**Macaca fascicularis AP1B1 (AP complex subunit beta)**

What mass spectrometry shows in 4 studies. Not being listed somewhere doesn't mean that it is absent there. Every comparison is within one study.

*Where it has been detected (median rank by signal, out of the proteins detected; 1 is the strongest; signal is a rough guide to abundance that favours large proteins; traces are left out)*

• cerebral cortex: rank 1000 of 5300 (1 study)
• spinal cord: rank 1200 of 5200 (1 study)
• liver: rank 1200 of 4300 (1 study)
• sperm: rank 760 of 1500 (1 study)

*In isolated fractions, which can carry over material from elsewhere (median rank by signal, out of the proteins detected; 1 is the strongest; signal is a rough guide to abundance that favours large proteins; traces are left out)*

• cerebral cortex, synaptosomes: rank 620 of 7900 (1 study)